**Homo sapiens STXBP1 (Syntaxin-binding protein 1) [P61764] (entries 1 to 283 of 850)**

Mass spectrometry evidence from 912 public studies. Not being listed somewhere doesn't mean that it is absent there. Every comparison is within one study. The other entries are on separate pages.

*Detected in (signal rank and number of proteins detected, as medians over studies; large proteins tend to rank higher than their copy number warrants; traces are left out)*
- perirhinal cortex | #8 of 4900 (1 study)
- premotor cortex | #9 of 3700 (1 study)
- entorhinal cortex | #13 of 4800 (1 study)
- prefrontal cortex | #8 of 1600 (3 studies, 6 to 110)
- temporal cortex | #14 of 4800 (2 studies, 7 to 22)
- CA1 region of hippocampus | #20 of 5300 (1 study)
- middle temporal gyrus | #23 of 3200 (1 study)
- Purkinje cells | #25 of 3400 (1 study)
- sensorimotor cortex | #25 of 3200 (1 study)
- cerebellum | #27 of 3700 (5 studies, 13 to 62)
- cerebral cortex | #32 of 4600 (6 studies, 10 to 240)
- frontal cortex | #29 of 3500 (6 studies, 13 to 96)
- K029A cells | #40 of 6600 (1 study)
- dorsolateral prefrontal cortex | #28 of 2800 (1 study)
- hippocampus | #36 of 4100 (4 studies, 20 to 52)
- brain | #36 of 3800 (7 studies, 21 to 100)
- temporal lobe | #46 of 3800 (1 study)
- brain parenchyma | #22 of 570 (1 study)
- substantia nigra | #54 of 3200 (4 studies, 24 to 74)
- occipital cortex | #64 of 3800 (1 study)
- parietal cortex | #74 of 3700 (1 study)
- motor cortex | #68 of 3000 (1 study)
- olfactory bulb | #68 of 3000 (2 studies, 41 to 95)
- dentate gyrus | #110 of 4900 (1 study)
- white matter | #72 of 2000 (6 studies, 15 to 170)
- brainstem | #120 of 4000 (1 study)
- brain capillary | #40 of 390 (1 study)
- retina | #130 of 4100 (2 studies, 59 to 210)
- medulloblastoma tumor | #200 of 8300 (1 study)
- spinal cord | #68 of 820 (1 study)
- cortical organoids | #170 of 4900 (4 studies, 74 to 230)
- iPSC-derived dopaminergic neurons | #280 of 8800 (1 study)
- iPSC-derived neural cells | #310 of 8300 (1 study)
- cerebellar cortex | #120 of 1100 (2 studies, 29 to 210)
- midbrain organoids | #230 of 4400 (2 studies, 170 to 290)
- subplate | #100 of 830 (1 study)
- MNT-1 cells | #290 of 5800 (2 studies, 230 to 360)
- iPSC-derived neurons | #320 of 6900 (5 studies, 100 to 2400)
- high-grade glioma | #240 of 3500 (2 studies, 220 to 250)
- medulloblastoma | #350 of 7700 (2 studies, 190 to 520)
- cortical plate | #210 of 2600 (1 study)
- pluripotent stem cell-derived neurons | #280 of 4100 (1 study)
- induced neurons | #390 of 5900 (5 studies, 79 to 1100)
- cerebellar white matter | #160 of 890 (1 study)
- cortical neurons | #250 of 2200 (1 study)
- glioblastoma tumor | #300 of 3100 (1 study)
- medulla oblongata | #300 of 2900 (1 study)
- PeTa cells | #340 of 3700 (1 study)
- pheochromocytoma cells | #340 of 3600 (1 study)
- cerebral arteries | #120 of 430 (1 study)
- COR-L24 cells | #540 of 8500 (1 study)
- iPSC-derived midbrain dopaminergic neurons | #490 of 6800 (2 studies, 150 to 830)
- cultured adipocytes | #470 of 6000 (1 study)
- iris | #330 of 2800 (1 study)
- WaGa cells (Homo sapiens with Merkel cell polyomavirus) | #410 of 4200 (1 study)
- pancreatic neuroendocrine neoplasm | #540 of 7000 (1 study)
- paraganglioma | #380 of 3500 (1 study)
- iPSC-derived neuronal cells | #580 of 7600 (1 study)
- MKL-1 cells (Homo sapiens with Merkel cell polyomavirus) | #430 of 3900 (1 study)
- pancreatic islets | #510 of 5200 (2 studies, 160 to 860)
- striatum | #210 of 840 (1 study)
- meninges | #390 of 2800 (2 studies, 57 to 720)
- cervical squamous cell carcinoma cells | #650 of 6300 (1 study)
- dorsal subventricular zone | #230 of 770 (1 study)
- neurons | #630 of 5800 (1 study)
- craniopharyngioma | #500 of 3600 (1 study)
- telencephalic organoids | #640 of 5900 (1 study)
- SK-MEL-28 cells | #720 of 7000 (2 studies, 580 to 860)
- TT cells | #770 of 8100 (1 study)
- MRC-5 cells (Homo sapiens with Simian adenovirus Y25 with Severe acute respiratory syndrome coronavirus 2) | #680 of 5900 (1 study)
- melanoma | #810 of 7300 (3 studies, 680 to 1900)
- double-positive cells | #750 of 5800 (1 study)
- iPSC-derived cortical neurons | #770 of 5500 (2 studies, 36 to 1500)
- glomeruli | #630 of 3400 (2 studies, 240 to 1000)
- trigeminal ganglion | #510 of 2300 (1 study)
- Merkel cell carcinoma xenograft tumor (Homo sapiens with Mus musculus) | #1100 of 11000 (1 study)
- NCI-H660 cells | #1100 of 9500 (1 study)
- breast milk | #240 of 460 (1 study)
- fibroblasts (Homo sapiens with human cytomegalovirus) | #940 of 6600 (1 study)
- SK-MEL-239 cells | #800 of 4700 (1 study)
- osteoblasts | #1000 of 7100 (1 study)
- WM239A cells | #1000 of 7200 (1 study)
- bone marrow stromal stem cells | #770 of 3700 (1 study)
- mesenchymal stem cells | #1000 of 6300 (3 studies, 870 to 1600)
- MD55A3 cells | #1100 of 7700 (1 study)
- SH-SY5Y cells | #1100 of 7100 (16 studies, middle half 900 to 1500)
- BT12 cells | #640 of 2400 (1 study)
- cerebral organoids | #1000 of 5700 (8 studies, middle half 700 to 1200)
- neural retina | #390 of 810 (1 study)
- adipocytes | #840 of 3700 (2 studies, 430 to 1200)
- placenta barrier model | #1200 of 7000 (1 study)
- synovial membrane | #1200 of 7000 (1 study)
- pancreatic stellate cells | #930 of 4200 (1 study)
- NB1 cells | #1300 of 8300 (2 studies, 790 to 1800)
- GSC456 glioblastoma stem cells | #1200 of 7000 (1 study)
- NCI-H1650 cells | #830 of 3300 (1 study)
- SK-N-BE(2) cells (Homo sapiens with Human alphaherpesvirus 3) | #1100 of 5600 (1 study)
- HFE145 cells | #700 of 2400 (1 study)
- AC16 cells (Homo sapiens with Severe acute respiratory syndrome coronavirus 2) | #980 of 4400 (1 study)
- hTERT RPE-1 cells | #1300 of 7100 (3 studies, 1200 to 2000)
- pancreatic stroma | #1100 of 5300 (1 study)
- skeletal muscle organoids | #460 of 920 (1 study)
- MRC-5 cells | #1100 of 4700 (2 studies, 600 to 1500)
- bone marrow mesenchymal stem cells | #970 of 4000 (3 studies, 920 to 2200)
- glioblastoma | #1100 of 4800 (6 studies, 150 to 2400)
- frontal lobe | #870 of 3000 (1 study)
- SK-N-BE(2) cells | #1300 of 6600 (2 studies, 1100 to 1400)
- mitral valve | #870 of 3000 (1 study)
- stem cell-derived islets | #1100 of 4700 (1 study)
- GAMG cells | #1300 of 7000 (2 studies, 1000 to 1600)
- exocrine pancreas parenchyma | #1200 of 5900 (1 study)
- synovial fibroblasts | #1300 of 6000 (1 study)
- blood platelets | #1000 of 3700 (2 studies, 720 to 1400)
- HFFF-TERT fibroblasts (Homo sapiens with Human betaherpesvirus 5) | #1400 of 7000 (2 studies, 710 to 2200)
- CHME3 cells | #1100 of 3800 (1 study)
- 1BR3-hTERT cells | #1500 of 7400 (1 study)
- HFFF2 cells (Homo sapiens with Human betaherpesvirus 5) | #1400 of 6800 (1 study)
- differentiated neurons | #990 of 3200 (1 study)
- subcutaneous adipose tissue | #980 of 3100 (4 studies, 800 to 1200)
- 92-1 cells | #970 of 2900 (1 study)
- IMR-32 cells | #1000 of 3200 (1 study)
- coronary artery smooth muscle cells | #1100 of 3600 (2 studies, 870 to 1300)
- right atrium | #1300 of 5200 (2 studies, 980 to 1700)
- U-87 MG cells | #1300 of 5200 (4 studies, 1200 to 1400)
- D283 Med cells | #1800 of 9600 (1 study)
- RKO cells | #1300 of 5200 (9 studies, middle half 1300 to 1600)
- glomerulus | #750 of 1700 (2 studies, 740 to 760)
- MDA-MB-231-LM2 cells | #1400 of 5600 (1 study)
- HFFF-TERT fibroblasts (Homo sapiens with human cytomegalovirus) | #1400 of 5800 (1 study)
- differentiated SH-SY5Y cells | #680 of 1300 (1 study)
- osteosarcoma cells | #1600 of 7100 (1 study)
- BJ fibroblasts | #930 of 2500 (1 study)
- bone marrow mesenchymal stromal cells | #1300 of 4800 (2 studies)
- skull bone marrow | #1200 of 4300 (1 study)
- iPSC-derived podocytes | #1100 of 3400 (1 study)
- brainstem organoids | #1000 of 3000 (1 study)
- retinal pigment epithelium | #1600 of 7100 (1 study)
- LN-229 cells | #1000 of 2900 (1 study)
- differentiated neural progenitor cells | #1500 of 5900 (1 study)
- T2 cells | #1300 of 4700 (1 study)
- iPSC-derived midbrain progenitor cells | #1600 of 6700 (1 study)
- glioma stem cells | #1700 of 7000 (3 studies, 1600 to 2100)
- iPSC-derived astrocytes (Homo sapiens with JC polyomavirus) | #1700 of 7600 (1 study)
- SK-N-SH cells (Homo sapiens with Severe acute respiratory syndrome coronavirus 2) | #1400 of 4600 (1 study)
- thoracic aorta | #1700 of 6800 (1 study)
- lens | #600 of 880 (2 studies, 520 to 680)
- BEAS-2B cells | #1500 of 5100 (2 studies, 1400 to 1500)
- cancer-associated fibroblasts | #1700 of 6700 (2 studies)
- skull | #1300 of 4200 (2 studies, 1100 to 1500)
- visceral adipose tissue | #1000 of 2400 (2 studies, 830 to 1200)
- A549 cells (Homo sapiens with Simian adenovirus Y25 with Severe acute respiratory syndrome coronavirus 2) | #1600 of 6400 (1 study)
- NALM-6 cells | #1900 of 8100 (1 study)
- NBL-S cells | #1300 of 3900 (1 study)
- T24 cells | #1600 of 5700 (3 studies, 1500 to 2500)
- adrenal gland | #1700 of 6900 (2 studies, 1300 to 2100)
- brain organoids (Homo sapiens with Oropouche virus) | #1500 of 5200 (1 study)
- UPMD2 cells | #1200 of 3200 (1 study)
- fibroblasts (Homo sapiens with Human betaherpesvirus 5) | #1700 of 6900 (1 study)
- iPSC-derived retinal pigment epithelium | #1800 of 7600 (1 study)
- SW480 cells | #1700 of 6700 (8 studies, middle half 1400 to 2500)
- SEM cells | #1900 of 8100 (1 study)
- LM3 cells | #1500 of 5300 (1 study)
- H4 cells | #1500 of 5100 (1 study)
- mammary xenograft tumor (Homo sapiens with Mus musculus) | #1900 of 8100 (1 study)
- LX-2 cells | #1800 of 7300 (2 studies, 1800 to 1900)
- RPE1 cells | #1500 of 4600 (3 studies, 1400 to 2200)
- fibroblasts | #1800 of 6800 (5 studies, 1500 to 2000)
- SK-N-SH cells | #1300 of 3300 (1 study)
- SiHa cells | #830 of 1400 (1 study)
- SiHa cells (Homo sapiens with Human papillomavirus type 16) | #1400 of 3900 (1 study)
- SNU-C5 cells (Homo sapiens with Escherichia coli) | #2100 of 9100 (1 study)
- KCNR cells | #2100 of 8700 (1 study)
- foreskin fibroblasts | #1900 of 7200 (1 study)
- kidney tubular epithelial cells | #2100 of 9200 (1 study)
- bone marrow stromal cells | #1200 of 2800 (2 studies, 980 to 1400)
- OKF6/TERT1 cells | #1400 of 4100 (1 study)
- kidney tubules | #1600 of 5000 (1 study)
- Ewing sarcoma cells | #1900 of 7300 (1 study)
- giant cell tumor of bone cells | #1900 of 7000 (1 study)
- Jurkat cells | #1800 of 6500 (15 studies, middle half 1700 to 2100)
- HFFF-TERT fibroblasts | #1900 of 6900 (2 studies, 1800 to 2000)
- DKFZ-BT66 cells | #1700 of 5700 (1 study)
- skin fibroblasts | #1500 of 4100 (9 studies, middle half 1300 to 1700)
- fibroblasts (Homo sapiens with Murine respirovirus) | #2000 of 7300 (1 study)
- MAST109 cells | #2200 of 8700 (1 study)
- SNU-C5 cells | #2100 of 8000 (1 study)
- exocrine pancreas | #1900 of 6700 (1 study)
- VCaP cells | #1800 of 6300 (2 studies, 1300 to 2400)
- gingival fibroblasts (Homo sapiens with Human alphaherpesvirus 1) | #1700 of 5200 (1 study)
- 1321N1 cells | #2400 of 11000 (1 study)
- intestinal epithelial cell monolayers | #1700 of 5500 (1 study)
- adrenal medulla | #1200 of 2400 (1 study)
- C-28/I2 cells | #1400 of 3800 (1 study)
- nasal epithelium ALI culture (Homo sapiens with Severe acute respiratory syndrome coronavirus 2) | #1500 of 4300 (1 study)
- HFFF-TERT fibroblasts (Homo sapiens with Vaccinia virus) | #2000 of 6900 (2 studies, 1900 to 2100)
- SK-MEL-2 cells | #1900 of 6600 (1 study)
- ARPE-19 cells | #1900 of 6600 (2 studies, 1400 to 2400)
- HFFF2 cells | #1900 of 6700 (1 study)
- BE(2)-C cells | #1700 of 5400 (2 studies, 1300 to 2200)
- LUHMES cells | #1600 of 4700 (2 studies, 870 to 2400)
- left ventricle | #1900 of 6200 (3 studies, 1700 to 2100)
- AC16 cells | #1900 of 6500 (2 studies, 1300 to 2500)
- mesangial cells | #2000 of 6800 (1 study)
- OV81.2 cells | #2000 of 7200 (1 study)
- SK-N-BE(2)-C cells | #1700 of 4700 (1 study)
- SK-N-SH cells (Homo sapiens with Japanese encephalitis virus) | #1400 of 3200 (1 study)
- left atrium | #1800 of 5300 (1 study)
- skeletal muscle myotubes | #1400 of 3400 (2 studies, 900 to 1900)
- MEL202 R625G-DEG cells | #2200 of 7900 (1 study)
- pancreatic tumor | #2200 of 8200 (2 studies, 1900 to 2500)
- valve interstitial cells | #2100 of 7600 (1 study)
- UPMM2 cells | #1400 of 3000 (1 study)
- lung microvascular endothelial cells | #1700 of 4600 (1 study)
- WM-266-4 cells | #1200 of 2500 (1 study)
- enteroids | #2000 of 6300 (1 study)
- cultured breast cell line | #2100 of 6900 (1 study)
- colon submucosa/wall | #1400 of 3000 (1 study)
- WPMY-1 cells | #1400 of 3100 (1 study)
- hCMEC/D3 cells | #1900 of 5500 (2 studies, 1600 to 2100)
- nasal epithelium ALI culture | #1700 of 4300 (1 study)
- DAOY cells | #2000 of 5900 (2 studies, 1700 to 2200)
- pancreatic cancer cells | #2000 of 6300 (3 studies, 2000 to 2700)
- dermal fibroblasts | #1900 of 5300 (10 studies, middle half 1600 to 2200)
- brown adipocytes | #1400 of 3100 (1 study)
- Mast97 cells | #2400 of 8700 (1 study)
- iPSC-derived astrocytes | #2100 of 6800 (4 studies, 1800 to 2400)
- SK-N-SH cells (Homo sapiens with West Nile virus) | #1500 of 3200 (1 study)
- KYSE-270 cells | #2300 of 8300 (1 study)
- dermal lymphatic endothelial cells | #1800 of 4600 (1 study)
- cardiac fibroblasts | #1500 of 3200 (2 studies, 1200 to 1700)
- KM12C cells | #2100 of 6800 (1 study)
- HUVEC | #2100 of 6500 (5 studies, 1300 to 3400)
- cholangiocytes | #2200 of 7500 (1 study)
- PNT1A cells | #1900 of 5300 (1 study)
- KM12 cells | #1900 of 5500 (2 studies, 1500 to 2300)
- neural stem cells | #2400 of 8400 (2 studies, 2300 to 2500)
- TIG-3 cells | #2100 of 6700 (1 study)
- Panc-1 cells | #2100 of 6200 (6 studies, 1300 to 4100)
- bronchial epithelial cells (Homo sapiens with Severe acute respiratory syndrome-related coronavirus) | #1900 of 5400 (1 study)
- OV231 cells | #2200 of 7200 (1 study)
- SaOS-2 cells | #1900 of 5400 (2 studies, 1500 to 2400)
- renal proximal tubular epithelial cells | #2300 of 7500 (1 study)
- BT-549 cells | #2000 of 5900 (4 studies, 1100 to 2700)
- articular chondrocytes | #2200 of 7200 (1 study)
- astrocytes (Homo sapiens with Human immunodeficiency virus 1 with Severe acute respiratory syndrome coronavirus 2) | #2000 of 5600 (1 study)
- dental pulp stem cells | #1700 of 4400 (1 study)
- platelets | #1600 of 3500 (4 studies, 770 to 1700)
- 451Lu cells | #1700 of 4000 (1 study)
- neuroepithelial stem cells | #1500 of 3200 (1 study)
- bronchial epithelial cells | #2000 of 5500 (1 study)
- astrocytes (Homo sapiens with Severe acute respiratory syndrome coronavirus 2) | #2000 of 5600 (1 study)
- liver sinusoidal endothelial cells | #2200 of 6800 (1 study)
- bronchial epithelial cells (Homo sapiens with Severe acute respiratory syndrome coronavirus 2) | #2000 of 5400 (1 study)
- Ishikawa cells | #2300 of 6800 (1 study)
- myocardium | #2100 of 6000 (1 study)
- mural thrombus | #1100 of 1700 (1 study)
- LS180 cells | #2900 of 11000 (1 study)
- stem cell-derived cerebral organoids | #2100 of 5600 (1 study)
- fibroblastic foci | #1400 of 2700 (1 study)
- small airway | #1400 of 2600 (1 study)
- aortic smooth muscle cells | #2000 of 5300 (1 study)
- neuroblastoma cells | #1700 of 3800 (1 study)
- PANC-1 and stellate cell co-culture | #1300 of 2200 (1 study)
- IMR-90 cells | #2400 of 7500 (1 study)
- HAP1 cells | #2300 of 7100 (11 studies, middle half 2100 to 2900)
- brain microvascular endothelial cells | #2000 of 5100 (4 studies, 1700 to 2400)
- WI-38 cells | #1400 of 2500 (1 study)
- infrarenal aorta | #1400 of 2300 (1 study)
- OMM2.5 cells | #1600 of 3400 (1 study)
- lung | #1900 of 4700 (5 studies, 1200 to 3000)
- astrocytes | #1800 of 4000 (3 studies, 1300 to 2100)
- SK-BR-3 cells | #2100 of 5700 (2 studies, 1300 to 2900)
- OMM2.3 cells | #1600 of 3300 (1 study)
- heart left ventricle | #2300 of 6800 (2 studies, 1600 to 3100)
- HFF-1 cells | #2100 of 5400 (3 studies, 1900 to 2100)
- NLF cells | #1700 of 3600 (1 study)
- H460 cells | #2300 of 6500 (1 study)
- MelJuSo cells | #2300 of 6700 (1 study)
- urothelial cells | #2500 of 7500 (1 study)
- temporal artery | #1800 of 4200 (1 study)
- EA.hy926 cells | #2500 of 7900 (2 studies, 2100 to 3000)
- pancreas | #2300 of 6200 (3 studies, 2100 to 2300)
- Tig120 fibroblasts | #1700 of 3500 (1 study)